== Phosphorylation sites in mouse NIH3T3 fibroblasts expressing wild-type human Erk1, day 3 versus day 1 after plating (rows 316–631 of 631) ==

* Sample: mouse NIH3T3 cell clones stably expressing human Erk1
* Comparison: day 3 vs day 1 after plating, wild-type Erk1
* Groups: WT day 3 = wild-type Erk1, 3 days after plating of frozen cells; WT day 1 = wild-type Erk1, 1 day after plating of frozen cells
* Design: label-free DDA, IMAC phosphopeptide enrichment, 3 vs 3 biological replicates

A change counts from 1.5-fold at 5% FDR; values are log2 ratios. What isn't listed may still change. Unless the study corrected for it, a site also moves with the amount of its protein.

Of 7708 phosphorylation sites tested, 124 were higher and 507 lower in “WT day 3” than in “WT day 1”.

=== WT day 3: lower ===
Marcks S27 [P26645]: -1.9, 3/3 agree; G3bp1 T268 [P97855]: -1.9, 3/3 agree; Cdca8 S228 [Q8BHX3]: -1.9, 3/3 agree; Nopchap1 S177 [Q9CX66]: -1.9, 3/3 agree; H1-4 T18 [P43274]: -1.9, 3/3 agree; Ppp6r2 S289 [Q8R3Q2]: -1.9, 2/2 agree; Mybbp1a T14 [Q7TPV4]: -1.8, 2/2 agree; Nolc1 S394 [E9Q5C9]: -1.8, 3/3 agree; Nolc1 T600 [E9Q5C9]: -1.8, 3/3 agree; Plpp3 S19 [Q99JY8]: -1.8, 3/3 agree; Rbl1 T384 [Q64701]: -1.8, 2/2 agree; Uckl1 S56 [Q91YL3]: -1.8, 3/3 agree; Aimp1 S107 [P31230]: -1.8, 3/3 agree; Pum3 S13 [Q8BKS9]: -1.8, 3/3 agree; Clspn S1265 [Q80YR7]: -1.8, 2/2 agree; Ccdc86 S283 [Q9JJ89]: -1.8, 3/3 agree; Arpp19 T22 [P56212]: -1.8, 2/2 agree.
Incenp T215 and/or S218 [Q9WU62]: -1.8, 3/3 agree; Slc16a1 S477 [P53986]: -1.8, 3/3 agree; Melk S452 [Q61846]: -1.8, 2/2 agree; Mki67 S1825 [E9PVX6]: -1.8, 3/3 agree; Kif18b S484 [Q6PFD6]: -1.8, 2/2 agree; Pimreg S16 [Q8BFY7]: -1.8, 2/2 agree; Anln S531 [Q8K298]: -1.8, 3/3 agree; Tmpo T278 [Q61029]: -1.8, 3/3 agree; Nono T452 [Q99K48]: -1.8, 3/3 agree; Flnb S983 [Q80X90]: -1.8, 2/2 agree; Rtn4 S344 [Q99P72]: -1.8, 3/3 agree; Rbl1 T369 [Q64701]: -1.8, 3/3 agree; Sh3pxd2a S1047 [O89032]: -1.8, 2/2 agree; Kdm2a T550 [P59997]: -1.8, 3/3 agree; Tbkbp1 S120 [A2A9T0]: -1.8, 3/3 agree; Phldb1 S374 [Q6PDH0]: -1.8, 2/2 agree; Map4 S1124 [P27546]: -1.8, 3/3 agree.
Mta3 S547 [Q924K8]: -1.8, 3/3 agree; Pacs1 S493 [Q8K212]: -1.8, 3/3 agree; Mki67 S503 [E9PVX6]: -1.8, 3/3 agree; Slx9 S192 [P58468]: -1.8, 2/2 agree; Huwe1 S3127 [Q7TMY8]: -1.8, 3/3 agree; Tmpo S308 [Q61033]: -1.8, 3/3 agree; Zc3h11a S132 [Q6NZF1]: -1.8, 3/3 agree; Poldip3 S368 [Q8BG81]: -1.8, 3/3 agree; Gprc5a S344 [Q8BHL4]: -1.8, 3/3 agree; Marcksl1 T85 [P28667]: -1.7, 3/3 agree; Tpx2 S737 [A2APB8]: -1.7, 3/3 agree; Knl1 S60 [Q66JQ7]: -1.7, 2/2 agree; Trip12 S1024 [G5E870]: -1.7, 3/3 agree; Sptan1 S1031 [P16546]: -1.7, 3/3 agree; Mybbp1a S1323 [Q7TPV4]: -1.7, 2/2 agree; Csnk1a1 T321 [Q8BK63]: -1.7, 2/2 agree; Ptpn2 S298 [Q06180]: -1.7, 2/2 agree.
Cdca7l S249 [Q922M5]: -1.7, 2/2 agree; Lin54 S314 [Q571G4]: -1.7, 3/3 agree; Foxm1 S635 [O08696]: -1.7, 3/3 agree; Thoc2 S1393 [B1AZI6]: -1.7, 3/3 agree; Sh3pxd2a S656 [O89032]: -1.7, 2/2 agree; Anln S180 [Q8K298]: -1.7, 3/3 agree; Pcyt1a S233 [P49586]: -1.7, 3/3 agree; Pimreg S128 [Q8BFY7]: -1.7, 2/2 agree; Zc3h11a S185 [Q6NZF1]: -1.7, 3/3 agree; Tcof1 T324 [O08784]: -1.7, 3/3 agree; Numa1 S1844 [E9Q7G0]: -1.7, 3/3 agree; Ptpn12 S396 [P35831]: -1.7, 3/3 agree; Anln S96 [Q8K298]: -1.7, 3/3 agree; Spdl1 S558 [Q923A2]: -1.7, 3/3 agree; Ptpn12 S632 [P35831]: -1.7, 3/3 agree; Anln S318 [Q8K298]: -1.7, 3/3 agree; Nck1 S96 [Q99M51]: -1.7, 2/2 agree.
Atp13a1 S896 [Q9EPE9]: -1.7, 3/3 agree; Wiz S1550 [O88286]: -1.7, 2/2 agree; Mmp10 S132 [O55123]: -1.7, 3/3 agree; Mybbp1a S1303 [Q7TPV4]: -1.7, 3/3 agree; Zc3h13 S207 [E9Q784]: -1.7, 3/3 agree; Baz1b S1315 [Q9Z277]: -1.7, 3/3 agree; Epb41l3 T518 [Q9WV92]: -1.7, 3/3 agree; Add3 S64 [Q9QYB5]: -1.7, 2/2 agree; Mybbp1a S1253 [Q7TPV4]: -1.7, 3/3 agree; Srpk1 S311 [O70551]: -1.7, 2/2 agree; Map7d1 S519 [A2AJI0]: -1.7, 3/3 agree; Ilrun S215 [Q3TT38]: -1.7, 2/2 agree; Ltbp2 S491 [O08999]: -1.7, 3/3 agree; Arhgap11a S655 [Q80Y19]: -1.6, 3/3 agree; Top2a S1211 [Q01320]: -1.6, 3/3 agree; Raver1 S576 [Q9CW46]: -1.6, 3/3 agree; Rtn4 S109 [Q99P72]: -1.6, 3/3 agree.
Mybbp1a T1232 [Q7TPV4]: -1.6, 2/2 agree; Rpl12 S38 [P35979]: -1.6, 3/3 agree; Tjp2 S684 [Q9Z0U1]: -1.6, 3/3 agree; Sugp1 S134 [Q8CH02]: -1.6, 3/3 agree; Srbd1 S174 [Q497V5]: -1.6, 3/3 agree; Orc1 S276 [Q9Z1N2]: -1.6, 3/3 agree; Las1l S12 [A2BE28]: -1.6, 2/2 agree; Elk3 S115 [P41971]: -1.6, 2/2 agree; Tor1aip1 S328 [Q921T2]: -1.6, 2/2 agree; Lmna S12 [P48678]: -1.6, 3/3 agree; Sntb2 S373 [Q61235]: -1.6, 3/3 agree; Srrm2 T2553 [Q8BTI8]: -1.6, 3/3 agree; Cc2d1b S520 [Q8BRN9]: -1.6, 3/3 agree; Slc6a6 S21 [O35316]: -1.6, 3/3 agree; Rfc1 S535 [P35601]: -1.6, 3/3 agree; Septin9 T49 [Q80UG5]: -1.6, 3/3 agree; Atxn2l S304 [Q7TQH0]: -1.6, 3/3 agree.
Mta1 S576 [Q8K4B0]: -1.6, 3/3 agree; Knl1 S32 [Q66JQ7]: -1.6, 3/3 agree; Arhgap11a S659 [Q80Y19]: -1.6, 3/3 agree; Svil S50 [Q8K4L3]: -1.6, 2/2 agree; Bod1l S2968 [E9Q6J5]: -1.6, 3/3 agree; Ndel1 S231 [Q9ERR1]: -1.6, 2/2 agree; Aak1 T389 [Q3UHJ0]: -1.6, 3/3 agree; Pabir1 S73 [Q9DB52]: -1.6, 3/3 agree; Casp8ap2 S560 [Q9WUF3]: -1.6, 3/3 agree; Prag1 S720 [Q571I4]: -1.5, 2/2 agree; Hcfc1 S598 [Q61191]: -1.5, 2/2 agree; Flnb S2098 [Q80X90]: -1.5, 3/3 agree; Dsn1 S331 [Q9CYC5]: -1.5, 2/2 agree; Melk S521 [Q61846]: -1.5, 3/3 agree; Syvn1 S608 [Q9DBY1]: -1.5, 2/2 agree; Rbl1 S640 [Q64701]: -1.5, 3/3 agree; Elavl1 S202 [P70372]: -1.5, 2/2 agree.
Atrx S590 [Q61687]: -1.5, 3/3 agree; Cdan1 T70 [Q8CC12]: -1.5, 2/2 agree; Orc1 S332 [Q9Z1N2]: -1.5, 2/2 agree; Lysmd2 S5 [Q9D7V2]: -1.5, 3/3 agree; Nup214 S637 [Q80U93]: -1.5, 3/3 agree; Mdc1 S929 [Q5PSV9]: -1.5, 3/3 agree; Mybbp1a S1280 [Q7TPV4]: -1.5, 3/3 agree; Gatad2a S335 [Q8CHY6]: -1.5, 3/3 agree; Lmna S390 [P48678]: -1.5, 3/3 agree; Cnot3 S299 [Q8K0V4]: -1.5, 3/3 agree; Zc3h13 S209 [E9Q784]: -1.5, 3/3 agree; Mybbp1a S6 [Q7TPV4]: -1.5, 3/3 agree; Lamtor1 T28 [Q9CQ22]: -1.5, 2/2 agree; H1-3 T18 [P43277]: -1.5, 3/3 agree; Specc1 S847 [Q5SXY1]: -1.5, 3/3 agree; Gtf2i S695 [Q9ESZ8]: -1.5, 3/3 agree; Pdxdc1 S30 [Q99K01]: -1.5, 3/3 agree.
Kpna6 S6 [O35345]: -1.5, 3/3 agree; Mrtfb S913 [P59759]: -1.5, 3/3 agree; Dido1 S657 [Q8C9B9]: -1.5, 3/3 agree; Wiz S1029 [O88286]: -1.5, 3/3 agree; Lmna S652 [P48678]: -1.5, 3/3 agree; Xlr S46 [P05531]: -1.4, 3/3 agree; Dhx29 S198 [Q6PGC1]: -1.4, 2/2 agree; Znf367 S113 [Q0VDT2]: -1.4, 3/3 agree; Vim T458 [P20152]: -1.4, 2/2 agree; Aup1 S290 [P70295]: -1.4, 3/3 agree; Gtf2e2 S31 [Q9D902]: -1.4, 3/3 agree; Eva1a S118 [Q91WM6]: -1.4, 2/2 agree; Asap1 S741 [Q9QWY8]: -1.4, 2/2 agree; Cobll1 S647 [Q3UMF0]: -1.4, 3/3 agree; Nup50 S322 [Q9JIH2]: -1.4, 3/3 agree; Srbd1 S89 [Q497V5]: -1.4, 3/3 agree; Map7d1 S460 [A2AJI0]: -1.4, 3/3 agree.
Top2a T1350 [Q01320]: -1.4, 3/3 agree; Mcph1 S327 [Q7TT79]: -1.4, 3/3 agree; Map1a T2182 [Q9QYR6]: -1.4, 3/3 agree; Rai14 S358 [Q9EP71]: -1.4, 3/3 agree; Lsm11 S21 [Q8BUV6]: -1.4, 3/3 agree; Tns3 S1436 [Q5SSZ5]: -1.4, 3/3 agree; Kif20a S542 [P97329]: -1.4, 3/3 agree; Cep170 S1188 [Q6A065]: -1.4, 3/3 agree; Clip2 S43 [Q9Z0H8]: -1.4, 3/3 agree; Bclaf1 T305 [Q8K019]: -1.4, 3/3 agree; Kif2a S139 [P28740]: -1.4, 3/3 agree; Ehd1 S456 [Q9WVK4]: -1.4, 3/3 agree; Lmnb1 S394 [P14733]: -1.4, 2/2 agree; Arpp19 S23 [P56212]: -1.4, 3/3 agree; Cdk1 T14 [P11440]: -1.4, 3/3 agree; Micall2 S153 [Q3TN34]: -1.4, 3/3 agree; Arhgap31 S829 [A6X8Z5]: -1.4, 2/2 agree.
Znf638 S1571 [Q61464]: -1.4, 3/3 agree; Map1s S520 [Q8C052]: -1.4, 2/2 agree; Hcfc1 S2030 [Q61191]: -1.4, 3/3 agree; Hcfc1 S2029 [Q61191]: -1.4, 3/3 agree; H1-5 S18 [P43276]: -1.4, 3/3 agree; Parvb S8 [Q9ES46]: -1.4, 2/2 agree; Lmna S653 [P48678]: -1.4, 2/2 agree; Pds5a S1174 [Q6A026]: -1.4, 3/3 agree; Uhrf1 S289 [Q8VDF2]: -1.3, 3/3 agree; Topbp1 S863 [Q6ZQF0]: -1.3, 3/3 agree; Mybbp1a S1164 [Q7TPV4]: -1.3, 3/3 agree; Enkd1 S52 [Q7TSV9]: -1.3, 3/3 agree; Pak1 T212 [O88643]: -1.3, 3/3 agree; Net1 S508 [Q9Z206]: -1.3, 2/2 agree; Dsn1 S79 [Q9CYC5]: -1.3, 2/2 agree; Tor1aip1 S60 [Q921T2]: -1.3, 3/3 agree; Tcof1 S154 [O08784]: -1.3, 3/3 agree.
Kifc1 S492 [Q9QWT9]: -1.3, 3/3 agree; Atf1 S196 [P81269]: -1.3, 2/2 agree; Grem2 S56 [O88273]: -1.3, 3/3 agree; Cdk1 Y15 [P11440]: -1.3, 3/3 agree; Sipa1l1 S1249 [Q8C0T5]: -1.3, 3/3 agree; Khdrbs1 S35 [Q60749]: -1.3, 2/2 agree; Pcm1 S69 [Q9R0L6]: -1.3, 3/3 agree; Thrap3 S248 [Q569Z6]: -1.3, 3/3 agree; Rangap1 T411 [P46061]: -1.3, 3/3 agree; Lin54 T280 [Q571G4]: -1.3, 2/2 agree; Clspn S1133 [Q80YR7]: -1.3, 2/2 agree; Espl1 S1504 [P60330]: -1.3, 3/3 agree; Tmpo T449 [Q61033]: -1.3, 2/2 agree; Epb41l3 T64 [Q9WV92]: -1.3, 3/3 agree; Ticrr S1064 [Q8BQ33]: -1.3, 3/3 agree; Obi1 S210 [Q8K2Y0]: -1.3, 3/3 agree; Tmpo S384 [Q61029]: -1.3, 3/3 agree.
Dnm1l S616 [Q8K1M6]: -1.3, 3/3 agree; Baz1a T1366 and/or S1370 [O88379]: -1.3, 2/2 agree; Smarca5 T112 [Q91ZW3]: -1.3, 3/3 agree; Nmd3 T470 [Q99L48]: -1.3, 3/3 agree; Thrap3 S253 [Q569Z6]: -1.3, 3/3 agree; Prrx1 S21 [P63013]: -1.3, 3/3 agree; Obi1 S312 [Q8K2Y0]: -1.3, 3/3 agree; Pttg1 S162 [Q9CQJ7]: -1.3, 3/3 agree; Tax1bp1 S632 [Q3UKC1]: -1.2, 3/3 agree; Dek S55 [Q7TNV0]: -1.2, 3/3 agree; Ddx24 S170 [Q9ESV0]: -1.2, 2/2 agree; Jade1 S735 [Q6ZPI0]: -1.2, 3/3 agree; Ep400 S735 [Q8CHI8]: -1.2, 3/3 agree; Gatad2b S487 [Q8VHR5]: -1.2, 3/3 agree; Klc2 S443 [O88448]: -1.2, 2/2 agree; Srrm2 S2224 [Q8BTI8]: -1.2, 3/3 agree; Champ1 S603 [Q8K327]: -1.2, 3/3 agree.
Tepsin S400 [Q3U3N6]: -1.2, 3/3 agree; Ticrr S1180 [Q8BQ33]: -1.2, 3/3 agree; Dab2ip S995 [Q3UHC7]: -1.2, 3/3 agree; Lmna S403 [P48678]: -1.2, 2/2 agree; Kif20b S1694 [Q80WE4]: -1.2, 3/3 agree; Chaf1b S465 [Q9D0N7]: -1.2, 3/3 agree; Brca1 S686 [P48754]: -1.2, 3/3 agree; Micall1 S496 [Q8BGT6]: -1.2, 2/2 agree; Ncaph S25 [Q8C156]: -1.2, 3/3 agree; Ctnnd1 S920 [P30999]: -1.2, 2/2 agree; Gatad2a T185 [Q8CHY6]: -1.2, 2/2 agree; Dmd T58 [P11531]: -1.2, 3/3 agree; Mki67 S767 [E9PVX6]: -1.2, 3/3 agree; Ssrp1 S659 [Q08943]: -1.2, 3/3 agree; Tex264 T303 [E9Q137]: -1.2, 2/2 agree; Rin1 S590 [Q921Q7]: -1.2, 3/3 agree; Lin54 S310 [Q571G4]: -1.2, 3/3 agree.
Mki67 S2425 [E9PVX6]: -1.2, 3/3 agree; Ankrd17 S1705 [Q99NH0]: -1.2, 3/3 agree; Brd7 S289 [O88665]: -1.2, 3/3 agree; Pi4ka S268 [E9Q3L2]: -1.2, 3/3 agree; Mta2 S435 [Q9R190]: -1.2, 3/3 agree; Flna T2336 [Q8BTM8]: -1.2, 3/3 agree; Fchsd2 S681 [Q3USJ8]: -1.2, 3/3 agree; C2cd2l S464 [Q80X80]: -1.2, 3/3 agree; Srrm2 S984 [Q8BTI8]: -1.2, 3/3 agree; Ccne2 S21 [Q9Z238]: -1.2, 3/3 agree; Prrc2a S1145 [Q7TSC1]: -1.1, 3/3 agree; Fzr1 S138 [Q9R1K5]: -1.1, 2/2 agree; Znf106 S1296 [O88466]: -1.1, 3/3 agree; Champ1 S394 [Q8K327]: -1.1, 3/3 agree; Ssrp1 S657 [Q08943]: -1.1, 3/3 agree; Rnmt S64 [Q9D0L8]: -1.1, 3/3 agree; Ptdss2 S16 [Q9Z1X2]: -1.1, 3/3 agree.
Fam110c S350 [Q8VE94]: -1.1, 2/2 agree; Znf592 S39 [Q8BHZ4]: -1.1, 3/3 agree; Aff4 S1055 [Q9ESC8]: -1.1, 3/3 agree; Snx18 S20 [Q91ZR2]: -1.1, 3/3 agree; Srrm2 S2335 [Q8BTI8]: -1.1, 3/3 agree; Ncam1 S1005 [P13595]: -1.1, 3/3 agree; Jun S73 [P05627]: -1.1, 3/3 agree; Champ1 S405 [Q8K327]: -1.1, 3/3 agree; Srrm2 T973 [Q8BTI8]: -1.1, 3/3 agree; Nmd3 T433 [Q99L48]: -1.1, 3/3 agree; Prune2 S2306 [Q52KR3]: -1.1, 3/3 agree; Champ1 S441 [Q8K327]: -1.1, 3/3 agree; Pex19 S35 [Q8VCI5]: -1.1, 3/3 agree; Wiz S1045 [O88286]: -1.1, 3/3 agree; Mical3 S1695 [Q8CJ19]: -1.1, 3/3 agree; Ranbp3 S257 [Q9CT10]: -1.1, 3/3 agree; Map1a S1580 [Q9QYR6]: -1.1, 3/3 agree.
Zc3hav1 S538 [Q3UPF5]: -1.1, 3/3 agree; Lig3 S211 [P97386]: -1.1, 3/3 agree; Phf14 S295 [Q9D4H9]: -1.0, 3/3 agree; Mthfd1 S549 [Q922D8]: -1.0, 2/2 agree; Plekho2 S395 [Q8K124]: -1.0, 3/3 agree; Camsap2 S1291 [Q8C1B1]: -1.0, 3/3 agree; Maf1 S82 [Q9D0U6]: -1.0, 3/3 agree; Farp1 S512 [F8VPU2]: -1.0, 3/3 agree; Arid1a S703 [A2BH40]: -1.0, 3/3 agree; Cenpc S699 [P49452]: -1.0, 3/3 agree; Tbc1d15 S662 [Q9CXF4]: -1.0, 3/3 agree; Tnks1bp1 T238 [P58871]: -1.0, 3/3 agree; Jpt2 S97 [Q6PGH2]: -1.0, 3/3 agree; Ahctf1 S2188 [Q8CJF7]: -1.0, 3/3 agree; Chchd2 S45 [Q9D1L0]: -1.0, 3/3 agree; Ubxn1 S200 [Q922Y1]: -1.0, 3/3 agree; Rufy1 S52 [Q8BIJ7]: -1.0, 3/3 agree.
Dlgap5 S70 [Q8K4R9]: -1.0, 3/3 agree; Ppp1r35 S85 [Q9D8C8]: -1.0, 3/3 agree; Fmn1 S842 [Q05860]: -1.0, 3/3 agree; Lrrc8c T198 [Q8R502]: -1.0, 3/3 agree; Rab31 S36 [Q921E2]: -1.0, 3/3 agree; Hmga1 S44 [P17095]: -1.0, 3/3 agree; Hcfc1 S1516 [Q61191]: -1.0, 3/3 agree; Arhgap29 S1040 [Q8CGF1]: -1.0, 3/3 agree; Tnks1bp1 S1136 [P58871]: -1.0, 3/3 agree; Nop58 S521 [Q6DFW4]: -1.0, 3/3 agree; Ankrd17 S2037 [Q99NH0]: -1.0, 3/3 agree; Tfdp1 S23 [Q08639]: -0.9, 3/3 agree; Mki67 S2392 [E9PVX6]: -0.9, 3/3 agree; Trio S1779 [Q0KL02]: -0.9, 3/3 agree; Ubap2l S497 [Q80X50]: -0.9, 3/3 agree; Ppfibp1 S595 [Q8C8U0]: -0.9, 3/3 agree; Egfr T695 [Q01279]: -0.9, 3/3 agree.
Zfyve26 S609 [Q5DU37]: -0.8, 3/3 agree; Zfyve26 S605 [Q5DU37]: -0.8, 3/3 agree; Cast S219 [P51125]: -0.8, 3/3 agree; Nucks1 S181 [Q80XU3]: -0.8, 3/3 agree; L3mbtl2 S67 [P59178]: -0.8, 3/3 agree; Ybx3 S2 [Q9JKB3]: -0.8, 3/3 agree; Mical3 S1216 [Q8CJ19]: -0.8, 3/3 agree; Palm T141 [Q9Z0P4]: -0.8, 3/3 agree; Rnmt S100 [Q9D0L8]: -0.8, 3/3 agree; Mettl16 T463 [Q9CQG2]: -0.8, 3/3 agree.